## Rho GDP dissociation inhibitor alpha (ARHGDIA) in Sus scrofa [E7EI20]

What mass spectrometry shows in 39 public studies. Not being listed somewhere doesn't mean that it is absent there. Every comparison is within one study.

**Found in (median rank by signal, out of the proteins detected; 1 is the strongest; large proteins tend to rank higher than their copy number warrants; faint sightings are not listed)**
- pancreas: #82 of 6500 (2 studies, 45 to 120)
- lung: #79 of 4200 (2 studies, 75 to 83)
- IPEC-J2 cells (Sus scrofa with Salmonella enterica): #70 of 2100 (1 study)
- duodenum: #93 of 3500 (1 study)
- pituitary gland: #130 of 6400 (1 study)
- jejunum: #96 of 3500 (1 study)
- pancreatic ductal organoids: #150 of 8300 (1 study)
- airway leukocytes: #83 of 2400 (1 study)
- distal colon: #99 of 3200 (1 study)
- lung lower lobe: #110 of 3200 (1 study)
- stomach fundus: #97 of 2400 (1 study)
- lung upper lobe: #120 of 2900 (1 study)
- caudate nucleus: #180 of 5100 (1 study)
- IPEC-J2 cells: #110 of 2000 (1 study)
- stomach pylorus: #150 of 3000 (1 study)
- longissimus dorsi muscle: #200 of 5100 (1 study)
- ileum: #160 of 3300 (1 study)
- endometrium: #210 of 5100 (1 study)
- cerebral cortex: #200 of 4600 (1 study)
- lung: #160 of 2800 (2 studies, 71 to 260)
- artery: #160 of 2100 (1 study)
- jejunum (Sus scrofa domesticus with Porcine epidemic diarrhea virus): #120 of 1300 (1 study)
- jejunum: #130 of 1300 (1 study)
- proximal colon: #220 of 3500 (1 study)
- liver: #300 of 3700 (2 studies, 130 to 470)
- cecum: #410 of 3500 (1 study)
- articular cartilage: #160 of 520 (1 study)
- heart: #350 of 2400 (1 study)
- skeletal muscle: #310 of 1900 (2 studies, 300 to 320)
- breast: #350 of 2200 (1 study)
- granulosa cells: #460 of 3100 (1 study)
- anterior pituitary cells: #720 of 6400 (1 study)
- heart: #350 of 1400 (1 study)
- fermented sausage (Sus scrofa with Lactococcus lactis): #460 of 1900 (1 study)
- small intestine submucosa: #380 of 1300 (1 study)
- heart left ventricle: #390 of 1300 (1 study)
- vocal fold: #460 of 1600 (1 study)
- kidney: #680 of 3300 (1 study)
- blood plasma: #390 of 1000 (1 study)
- glomerulus: #580 of 1400 (1 study)
- sperm: #990 of 1800 (1 study)
- sperm: #1000 of 1700 (1 study)

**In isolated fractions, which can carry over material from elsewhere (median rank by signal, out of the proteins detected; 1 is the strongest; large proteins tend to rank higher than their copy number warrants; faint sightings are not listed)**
- liver, cytosol: #61 of 1300 (1 study)
- kidney, cytosol: #80 of 1600 (1 study)
- artery, decellularized extracellular matrix: #140 of 2400 (1 study)
- stomach, decellularized extracellular matrix: #78 of 660 (1 study)
- small intestine, decellularized extracellular matrix: #140 of 730 (1 study)
- seminal plasma, extracellular vesicles: #260 of 1500 (4 studies, 140 to 320)
- gastric parietal cells, tubulovesicles: #520 of 2400 (1 study)
- gastric parietal cells, stimulation-associated vesicles: #640 of 2400 (1 study)

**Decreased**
- 6 months vs 0 months old, large-body Lijiang pigs [longissimus dorsi muscle of large-body Lijiang pigs]: 1.6x (n=3)